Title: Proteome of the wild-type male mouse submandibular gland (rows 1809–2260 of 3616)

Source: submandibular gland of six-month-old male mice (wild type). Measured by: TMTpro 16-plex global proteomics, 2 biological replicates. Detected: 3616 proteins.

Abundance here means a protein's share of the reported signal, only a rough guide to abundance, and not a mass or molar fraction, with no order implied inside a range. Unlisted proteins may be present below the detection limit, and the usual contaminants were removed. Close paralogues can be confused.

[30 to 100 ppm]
Mth938 domain-containing protein (Aamdc); ATP-binding cassette sub-family F member 2 (Abcf2); ATP-binding cassette sub-family F member 3 (Abcf3); Phosphatidylserine lipase ABHD16A (Abhd16a); Acetyl-CoA carboxylase 2 (Acacb); Acyl-coenzyme A thioesterase 11 (Acot11); Cytosolic acyl coenzyme A thioester hydrolase (Acot7); Malonate--CoA ligase ACSF3, mitochondrial (Acsf3); Actin-like protein 6A (Actl6a); Actin-related protein 10 (Actr10).
Acylphosphatase-1 (Acyp1); Acireductone dioxygenase (Adi1); 2-aminoethanethiol dioxygenase (Ado); ADP-ribosylhydrolase ARH3 (Adprs); Afamin (Afm); Acylglycerol kinase, mitochondrial (Agk); Angiotensinogen (Agt); Adenylate kinase isoenzyme 1 (Ak1); Aldo-keto reductase family 1 member B7 (Akr1b7); 1,5-anhydro-D-fructose reductase (Akr1e2).
GDP-Man:Man(3)GlcNAc(2)-PP-Dol alpha-1,2-mannosyltransferase (Alg11); Protein AMBP (Ambp); Ankyrin-2 (Ank2); Anoctamin-10 (Ano10); AP-1 complex subunit mu-1 (Ap1m1); AP-2 complex subunit sigma (Ap2s1); Apolipoprotein A-II (Apoa2); Apolipoprotein C-III (Apoc3); MICOS complex subunit Mic26 (Apoo); DCC-interacting protein 13-alpha (Appl1).
Arginine and glutamate-rich protein 1 (Arglu1); Rho GTPase-activating protein 17 (Arhgap17); Rho guanine nucleotide exchange factor 1 (Arhgef1); ADP-ribosylation factor-like protein 3 (Arl3); Armadillo repeat-containing protein 10 (Armc10); Arylsulfatase B (Arsb); Autophagy-related protein 16-1 (Atg16l1); Ubiquitin-like-conjugating enzyme ATG3 (Atg3); Ubiquitin-like modifier-activating enzyme ATG7 (Atg7); V-type proton ATPase subunit F (Atp6v1f).
Beta-1,3-galactosyltransferase 5 (B3galt5); Beta-1,4 N-acetylgalactosaminyltransferase 1 (B4galnt1); BAG family molecular chaperone regulator 1 (Bag1); Brain acid soluble protein 1 (Basp1); Basal cell adhesion molecule (Bcam); Bcl-2-associated transcription factor 1 (Bclaf1); UPF0696 protein C11orf68 homolog (Bles03); Vesicle transport protein SEC20 (Bnip1); Complement component 1 Q subcomponent-binding protein, mitochondrial (C1qbp); Carbonic anhydrase 13 (Ca13).
Calcyclin-binding protein (Cacybp); Cell adhesion molecule 4 (Cadm4); Calmodulin-regulated spectrin-associated protein 3 (Camsap3); Caveolae-associated protein 3 (Cavin3); Coiled-coil domain-containing protein 22 (Ccdc22); Coiled-coil domain-containing protein 25 (Ccdc25); Girdin (Ccdc88a); Platelet glycoprotein 4 (Cd36); Leukocyte surface antigen CD47 (Cd47); Serine/threonine-protein kinase MRCK gamma (Cdc42bpg).
Cell division cycle 5-like protein (Cdc5l); Cyclin-dependent kinase 2-associated protein 2 (Cdk2ap2); Cyclin-dependent kinase 5 (Cdk5); Mitochondrial intermembrane space import and assembly protein 40 (Chchd4); MICOS complex subunit Mic25 (Chchd6); Charged multivesicular body protein 1a (Chmp1a); Charged multivesicular body protein 2a (Chmp2a); Charged multivesicular body protein 3 (Chmp3); Calcineurin B homologous protein 1 (Chp1); CDGSH iron-sulfur domain-containing protein 3, mitochondrial (Cisd3).
Claudin-10 (Cldn10); Claudin-3 (Cldn3); ATP-dependent clpX-like chaperone, mitochondrial (Clpx); Carboxymethylenebutenolidase homolog (Cmbl); COX assembly mitochondrial protein 2 homolog (Cmc2); UMP-CMP kinase 2, mitochondrial (Cmpk2); Calponin-2 (Cnn2); 2',3'-cyclic-nucleotide 3'-phosphodiesterase (Cnp); Conserved oligomeric Golgi complex subunit 2 (Cog2); Conserved oligomeric Golgi complex subunit 6 (Cog6).
Conserved oligomeric Golgi complex subunit 8 (Cog8); Collagen alpha-1(IV) chain (Col4a1); Coronin-7 (Coro7); Cytochrome c oxidase copper chaperone (Cox17); Copine-1 (Cpne1); Cleavage and polyadenylation specificity factor subunit 7 (Cpsf7); Cyclic AMP-responsive element-binding protein 1 (Creb1); Crk-like protein (Crkl); Peroxisomal carnitine O-octanoyltransferase (Crot); Tyrosine-protein kinase CSK (Csk).
Casein kinase II subunit beta (Csnk2b); Cleavage stimulation factor subunit 2 (Cstf2); C-terminal-binding protein 2 (Ctbp2); Cystathionine gamma-lyase (Cth); Lysosomal protective protein (Ctsa); Cullin-1 (Cul1); Cullin-2 (Cul2); Cullin-5 (Cul5); Copper homeostasis protein cutC homolog (Cutc); DAZ-associated protein 1 (Dazap1).
DDRGK domain-containing protein 1 (Ddrgk1); ATP-dependent RNA helicase DDX39A (Ddx39a); Dehydrogenase/reductase SDR family member 11 (Dhrs11); ATP-dependent DNA/RNA helicase DHX36 (Dhx36); H/ACA ribonucleoprotein complex subunit DKC1 (Dkc1); DnaJ homolog subfamily A member 3, mitochondrial (Dnaja3); Mitochondrial import inner membrane translocase subunit TIM14 (Dnajc19); DnaJ homolog subfamily C member 8 (Dnajc8); Deoxyribonuclease-2-alpha (Dnase2); Dedicator of cytokinesis protein 1 (Dock1).
Dermatopontin (Dpt); Dr1-associated corepressor (Drap1); tRNA-dihydrouridine(47) synthase [NAD(P)(+)]-like (Dus3l); Dymeclin (Dym); Enhancer of mRNA-decapping protein 4 (Edc4); Eukaryotic elongation factor 2 kinase (Eef2k); EF-hand domain-containing protein D2 (Efhd2); Protein EFR3 homolog A (Efr3a); Epidermal growth factor receptor (Egfr); Peroxisomal bifunctional enzyme (Ehhadh).
Eukaryotic translation initiation factor 1 (Eif1); Translation initiation factor eIF2B subunit beta (Eif2b2); Elongator complex protein 3 (Elp3); ER membrane protein complex subunit 4 (Emc4); Endoplasmic reticulum membrane protein complex subunit 7 (Emc7); Emerin (Emd); Cytosolic endo-beta-N-acetylglucosaminidase (Engase); Ectonucleoside triphosphate diphosphohydrolase 1 (Entpd1); Ectonucleoside triphosphate diphosphohydrolase 2 (Entpd2); Bifunctional epoxide hydrolase 2 (Ephx2).
Epidermal growth factor receptor substrate 15 (Eps15); Endoplasmic reticulum metallopeptidase 1 (Ermp1); Epithelial splicing regulatory protein 1 (Esrp1); FAS-associated factor 1 (Faf1); Protein FAM162A (Fam162a); Glycosaminoglycan xylosylkinase (Fam20b); Protein FAM98A (Fam98a); L-fucose kinase (Fcsk); Farnesyl pyrophosphate synthase (Fdps); Fetuin-B (Fetub).
Four and a half LIM domains protein 1 (Fhl1); FK506-binding protein 15 (Fkbp15); FAD synthase (Flad1); Ketosamine-3-kinase (Fn3krp); Folate receptor alpha (Folr1); Fascin (Fscn1); Alpha-ketoglutarate-dependent dioxygenase FTO (Fto); Fucose mutarotase (Fuom); GRIP and coiled-coil domain-containing protein 1 (Gcc1); FAD-linked sulfhydryl oxidase ALR (Gfer).
Elongation factor G, mitochondrial (Gfm1); Glutathione hydrolase 1 proenzyme (Ggt1); Glutaredoxin-1 (Glrx); Glutaredoxin-related protein 5, mitochondrial (Glrx5); Glycolipid transfer protein (Gltp); Cytokine-like nuclear factor N-PAC (Glyr1); Ganglioside GM2 activator (Gm2a); Guanine nucleotide-binding protein subunit alpha-13 (Gna13); Guanine nucleotide-binding protein G(i) subunit alpha-3 (Gnai3); Glucosamine-6-phosphate deaminase 1 (Gnpda1).
Glucosamine-6-phosphate deaminase 2 (Gnpda2); Golgi-associated PDZ and coiled-coil motif-containing protein (Gopc); Golgi SNAP receptor complex member 1 (Gosr1); Gephyrin (Gphn); Golgi pH regulator (Gpr89); Alanine aminotransferase 1 (Gpt); Glycogen synthase kinase-3 beta (Gsk3b); Glutathione S-transferase theta-1 (Gstt1); GTP-binding protein 1 (Gtpbp1); H-2 class I histocompatibility antigen, Q10 alpha chain (H2-Q10).
Hematopoietic lineage cell-specific protein (Hcls1); Histone deacetylase 2 (Hdac2); Heme-binding protein 1 (Hebp1); Beta-hexosaminidase subunit alpha (Hexa); Heme oxygenase 2 (Hmox2); Histamine N-methyltransferase (Hnmt); Heterogeneous nuclear ribonucleoprotein D-like (Hnrnpdl); Heterogeneous nuclear ribonucleoprotein H2 (Hnrnph2); Histidine-rich glycoprotein (Hrg); Heat shock factor-binding protein 1 (Hsbp1).
Heat shock 70 kDa protein 13 (Hspa13); Heat shock-related 70 kDa protein 2 (Hspa2); Heat shock protein beta-8 (Hspb8); Gamma-interferon-inducible lysosomal thiol reductase (Ifi30); Immunoglobulin-binding protein 1 (Igbp1); Inosine-5'-monophosphate dehydrogenase 1 (Impdh1); Inosine-5'-monophosphate dehydrogenase 2 (Impdh2); Inositol polyphosphate 1-phosphatase (Inpp1); Phosphatidylinositol 4,5-bisphosphate 5-phosphatase A (Inpp5j); Importin-7 (Ipo7).
Probable E3 ubiquitin-protein ligase IRF2BPL (Irf2bpl); Isochorismatase domain-containing protein 2B (Isoc2b); Inositol 1,4,5-trisphosphate-gated calcium channel ITPR2 (Itpr2); Jupiter microtubule associated homolog 2 (Jpt2); KN motif and ankyrin repeat domain-containing protein 2 (Kank2); Intermediate conductance calcium-activated potassium channel protein 4 (Kcnn4); Kinesin light chain 1 (Klc1); Kinesin light chain 4 (Klc4); Kelch domain-containing protein 7A (Klhdc7a); Kynurenine--oxoglutarate transaminase 1 (Kyat1).
Ladinin-1 (Lad1); Probable leucine--tRNA ligase, mitochondrial (Lars2); Legumain (Lgmn); DNA ligase 3 (Lig3); Lysophospholipid acyltransferase 5 (Lpcat3); Prolow-density lipoprotein receptor-related protein 1 (Lrp1); Leucine-rich repeat-containing protein 1 (Lrrc1); U6 snRNA-associated Sm-like protein LSm3 (Lsm3); U6 snRNA-associated Sm-like protein LSm6 (Lsm6); U6 snRNA-associated Sm-like protein LSm8 (Lsm8).
Luc7-like protein 3 (Luc7l3); Leucine zipper transcription factor-like protein 1 (Lztfl1); Beta-mannosidase (Manba); Amine oxidase [flavin-containing] A (Maoa); Microtubule-associated protein 2 (Map2); Microtubule-associated protein RP/EB family member 3 (Mapre3); Mitochondrial antiviral-signaling protein (Mavs); Cell surface glycoprotein MUC18 (Mcam); Methylmalonyl-CoA epimerase, mitochondrial (Mcee); LRP chaperone MESD (Mesd).
Methionine aminopeptidase 1 (Metap1); Monoglyceride lipase (Mgll); MICOS complex subunit MIC13 (Micos13); Protein MIX23 (Mix23); Malonyl-CoA decarboxylase, mitochondrial (Mlycd); MOB kinase activator 1B (Mob1b); Mannose-P-dolichol utilization defect 1 protein (Mpdu1); 55 kDa erythrocyte membrane protein (Mpp1); Macrophage mannose receptor 1 (Mrc1); Methylthioribose-1-phosphate isomerase (Mri1).
Large ribosomal subunit protein bL12m (Mrpl12); Serine/threonine-protein kinase mTOR (Mtor); Exosome RNA helicase MTR4 (Mtrex); Metaxin-2 (Mtx2); c-Myc-binding protein (Mycbp); Myelin expression factor 2 (Myef2); Unconventional myosin-XVIIIa (Myo18a); Unconventional myosin-Ie (Myo1e); N-alpha-acetyltransferase 50 (Naa50); NAD kinase 2, mitochondrial (Nadk2).
NEDD8-activating enzyme E1 regulatory subunit (Nae1); Neutral cholesterol ester hydrolase 1 (Nceh1); Cytoplasmic protein NCK2 (Nck2); NADH dehydrogenase [ubiquinone] 1 alpha subcomplex assembly factor 2 (Ndufaf2); NADH dehydrogenase [ubiquinone] 1 beta subcomplex subunit 7 (Ndufb7); Ubiquitin-like protein NEDD8 (Nedd8); Serine/threonine-protein kinase Nek9 (Nek9); Nuclear factor 1 C-type (Nfic); Nuclear factor 1 X-type (Nfix); Cysteine desulfurase (Nfs1).
NFU1 iron-sulfur cluster scaffold homolog, mitochondrial (Nfu1); Peptide-N(4)-(N-acetyl-beta-glucosaminyl)asparagine amidase (Ngly1); Nicotinamide/nicotinic acid mononucleotide adenylyltransferase 3 (Nmnat3); Probable aminopeptidase NPEPL1 (Npepl1); GTPase NRas (Nras); Bis(5'-nucleosyl)-tetraphosphatase [asymmetrical] (Nudt2); Nuclear pore membrane glycoprotein 210 (Nup210); Nuclear pore complex protein Nup85 (Nup85); Nuclear pore complex protein Nup98-Nup96 (Nup98); OCIA domain-containing protein 1 (Ociad1).
UDP-N-acetylglucosamine--peptide N-acetylglucosaminyltransferase 110 kDa subunit (Ogt); Alpha-1-acid glycoprotein 1 (Orm1); Oxysterol-binding protein-related protein 2 (Osbpl2); Oxysterol-binding protein-related protein 8 (Osbpl8); Osteoclast-stimulating factor 1 (Ostf1); Ig kappa chain V-III region PC 3741/TEPC 111 (P01660); Ig heavy chain V region AC38 205.12 (P06330); MLV-related proviral Env polyprotein (P10404); Polyadenylate-binding protein 2 (Pabpn1); Protein PALS2 (Pals2).
Peroxisomal N(1)-acetyl-spermine/spermidine oxidase (Paox); Bifunctional 3'-phosphoadenosine 5'-phosphosulfate synthase 2 (Papss2); Pterin-4-alpha-carbinolamine dehydratase 2 (Pcbd2); Proliferating cell nuclear antigen (Pcna); Purkinje cell protein 4-like protein 1 (Pcp4l1); Prenylcysteine oxidase 1 (Pcyox1); Programmed cell death protein 10 (Pdcd10); [Pyruvate dehydrogenase (acetyl-transferring)] kinase isozyme 2, mitochondrial (Pdk2); PDZ and LIM domain protein 4 (Pdlim4); [Pyruvate dehydrogenase [acetyl-transferring]]-phosphatase 1, mitochondrial (Pdp1).
E3 ubiquitin-protein ligase PDZRN3 (Pdzrn3); Peroxisomal trans-2-enoyl-CoA reductase (Pecr); Peflin (Pef1); 6-phosphofructo-2-kinase/fructose-2,6-bisphosphatase 2 (Pfkfb2); Phosphoglucomutase-like protein 5 (Pgm5); 14 kDa phosphohistidine phosphatase (Phpt1); Phosphatidylinositol 4-kinase alpha (Pi4ka); Phosphatidylinositol-binding clathrin assembly protein (Picalm); Phosphoinositide 3-kinase adapter protein 1 (Pik3ap1); Phospholipase A-2-activating protein (Plaa).
1-phosphatidylinositol 4,5-bisphosphate phosphodiesterase gamma-2 (Plcg2); 5'-3' exonuclease PLD4 (Pld4); Bifunctional polynucleotide phosphatase/kinase (Pnkp); Pyridoxine-5'-phosphate oxidase (Pnpo); Podocalyxin (Podxl); Polymerase delta-interacting protein 2 (Poldip2); Protein phosphatase 1A (Ppm1a); Protein phosphatase 1L (Ppm1l); Protein phosphatase 1 regulatory subunit 37 (Ppp1r37); Serine/threonine-protein phosphatase 5 (Ppp5c).
Serine/threonine-protein phosphatase 6 catalytic subunit (Ppp6c); Serine/threonine-protein phosphatase 6 regulatory subunit 3 (Ppp6r3); 5'-AMP-activated protein kinase catalytic subunit alpha-2 (Prkaa2); Phosphoribosyl pyrophosphate synthase-associated protein 2 (Prpsap2); Prostamide/prostaglandin F synthase (Prxl2b); Proline-serine-threonine phosphatase-interacting protein 2 (Pstpip2); N-acetyltaurine hydrolase (Pter); Prostaglandin E synthase 2 (Ptges2); Prostaglandin reductase 2 (Ptgr2); Focal adhesion kinase 1 (Ptk2).
Inactive tyrosine-protein kinase 7 (Ptk7); Tyrosine-protein phosphatase non-receptor type 11 (Ptpn11); Uncharacterized protein FLJ45252 homolog (Q6PIU9); UPF0598 protein C8orf82 homolog (Q8VE95); Sulfhydryl oxidase 2 (Qsox2); Queuine tRNA-ribosyltransferase catalytic subunit 1 (Qtrt1); Ras-related protein Rab-25 (Rab25); Ras-related protein Rab-35 (Rab35); Ras-related protein Rab-3A (Rab3a); Double-strand-break repair protein rad21 homolog (Rad21).
mRNA export factor (Rae1); RalA-binding protein 1 (Ralbp1); Ran-binding protein 3 (Ranbp3); Rap1 GTPase-GDP dissociation stimulator 1 (Rap1gds1); Protein RER1 (Rer1); Rho-related GTP-binding protein RhoC (Rhoc); Mitochondrial Rho GTPase 1 (Rhot1); Rhophilin-2 (Rhpn2); RAD50-interacting protein 1 (Rint1); Regulator of microtubule dynamics protein 1 (Rmdn1).
Regulator of microtubule dynamics protein 3 (Rmdn3); Ribonuclease T2-A (Rnaset2a); Rho-associated protein kinase 1 (Rock1); Rho-associated protein kinase 2 (Rock2); Ribulose-phosphate 3-epimerase (Rpe); Regulation of nuclear pre-mRNA domain-containing protein 1B (Rprd1b); Ribosomal protein S6 kinase alpha-3 (Rps6ka3); Reticulon-3 (Rtn3); Store-operated calcium entry-associated regulatory factor (Saraf); Spliceosome associated factor 3, U4/U6 recycling protein (Sart3).
Secretory carrier-associated membrane protein 3 (Scamp3); Sec1 family domain-containing protein 2 (Scfd2); Secernin-2 (Scrn2); Syndecan-4 (Sdc4); Syntenin-1 (Sdcbp); SEC14-like protein 4 (Sec14l4); Protein transport protein Sec23A (Sec23a); Protein sel-1 homolog 1 (Sel1l); Selenoprotein F (Selenof); Selenoprotein M (Selenom).
Selenoprotein S (Selenos); Serpin B5 (Serpinb5); Alpha-2-antiplasmin (Serpinf2); 14-3-3 protein sigma (Sfn); Sphingosine-1-phosphate lyase 1 (Sgpl1); SH2 domain-containing protein 4A (Sh2d4a); SH3 domain-binding protein 1 (Sh3bp1); Endophilin-A2 (Sh3gl1); SH3 domain-containing kinase-binding protein 1 (Sh3kbp1); SLAIN motif-containing protein 2 (Slain2).
Monocarboxylate transporter 2 (Slc16a7); Electrogenic aspartate/glutamate antiporter SLC25A13, mitochondrial (Slc25a13); Mitochondrial adenyl nucleotide antiporter SLC25A24 (Slc25a24); Long-chain fatty acid transport protein 1 (Slc27a1); Zinc transporter 7 (Slc30a7); Choline transporter-like protein 4 (Slc44a4); SRA stem-loop-interacting RNA-binding protein, mitochondrial (Slirp); Slit homolog 2 protein (Slit2); Small acidic protein (Smap); SWI/SNF-related matrix-associated actin-dependent regulator of chromatin subfamily A member 4 (Smarca4).
SWI/SNF-related matrix-associated actin-dependent regulator of chromatin subfamily E member 1 (Smarce1); Alpha-synuclein (Snca); U5 small nuclear ribonucleoprotein 40 kDa protein (Snrnp40); Small nuclear ribonucleoprotein E (Snrpe); NHP2-like protein 1 (Snu13); Protein SON (Son); C-Jun-amino-terminal kinase-interacting protein 4 (Spag9); Signal recognition particle 19 kDa protein (Srp19); Signal transducer and activator of transcription 3 (Stat3); Stathmin (Stmn1).
E3 ubiquitin-protein ligase CHIP (Stub1); Syntaxin-4 (Stx4); Syntaxin-8 (Stx8); Syntaxin-binding protein 6 (Stxbp6); Protein SGT1 homolog (Sugt1); Small ubiquitin-related modifier 1 (Sumo1); Sushi domain-containing protein 2 (Susd2); Supervillin (Svil); Synapsin-2 (Syn2); Synaptojanin-2-binding protein (Synj2bp).
Synaptophysin-like protein 1 (Sypl1); Synaptotagmin-like protein 1 (Sytl1); Serine/threonine-protein kinase TAO3 (Taok3); Tapasin-related protein (Tapbpl); TBC1 domain family member 10A (Tbc1d10a); Tubulin-folding cofactor B (Tbcb); Transducin beta-like protein 2 (Tbl2); Calcineurin B homologous protein 3 (Tesc); Thy-1 membrane glycoprotein (Thy1); Mitochondrial import inner membrane translocase subunit Tim8 A (Timm8a1).
Mitochondrial import inner membrane translocase subunit Tim8 B (Timm8b); Mitochondrial import inner membrane translocase subunit Tim9 (Timm9); Transmembrane 9 superfamily member 1 (Tm9sf1); Calcium load-activated calcium channel (Tmco1); Transmembrane protein 33 (Tmem33); Mechanosensitive cation channel TMEM63A (Tmem63a); Protein O-mannosyl-transferase TMTC3 (Tmtc3); Thioredoxin-related transmembrane protein 2 (Tmx2); Toll-interacting protein (Tollip); TOM1-like protein 2 (Tom1l2).
Mitochondrial import receptor subunit TOM22 homolog (Tomm22); Mitochondrial import receptor subunit TOM40 homolog (Tomm40); Torsin-1A-interacting protein 1 (Tor1aip1); Thiamine pyrophosphokinase 1 (Tpk1); Transformer-2 protein homolog beta (Tra2b); Telomerase RNA component interacting RNase (Trir); CCA tRNA nucleotidyltransferase 1, mitochondrial (Trnt1); Elongation factor Ts, mitochondrial (Tsfm); Translin (Tsn); Tubulin--tyrosine ligase-like protein 12 (Ttll12).
Tubulin alpha-1C chain (Tuba1c); Thioredoxin reductase 2, mitochondrial (Txnrd2); U2 snRNP-associated SURP motif-containing protein (U2surp); Uveal autoantigen with coiled-coil domains and ankyrin repeats (Uaca); UDP-N-acetylhexosamine pyrophosphorylase-like protein 1 (Uap1l1); SUMO-conjugating enzyme UBC9 (Ube2i); Ubiquitin-conjugating enzyme E2 Z (Ube2z); Ubiquitin-protein ligase E3A (Ube3a); Ubiquitin domain-containing protein UBFD1 (Ubfd1); Ubiquitin-like domain-containing CTD phosphatase 1 (Ublcp1).
Nucleolar transcription factor 1 (Ubtf); Ubiquitin carboxyl-terminal hydrolase isozyme L1 (Uchl1); Ubiquitin recognition factor in ER-associated degradation protein 1 (Ufd1); Cytochrome b-c1 complex subunit 9 (Uqcr10); 5-hydroxyisourate hydrolase (Urah); Ubiquitin carboxyl-terminal hydrolase 39 (Usp39); Vasodilator-stimulated phosphoprotein (Vasp); Prefoldin subunit 3 (Vbp1); Villin-like protein (Vill); Vimentin-type intermediate filament-associated coiled-coil protein (Vmac).
Vacuolar protein sorting-associated protein 18 homolog (Vps18); Vacuolar protein sorting-associated protein 26B (Vps26b); Vacuolar protein sorting-associated protein 4A (Vps4a); Vitronectin (Vtn); von Willebrand factor A domain-containing protein 1 (Vwa1); Actin nucleation-promoting factor WASL (Wasl); Wolframin (Wfs1); Serine/threonine-protein kinase WNK1 (Wnk1); Exportin-7 (Xpo7); X-ray repair cross-complementing protein 6 (Xrcc6).
Zinc finger protein 330 (Znf330); Zinc finger Ran-binding domain-containing protein 2 (Zranb2).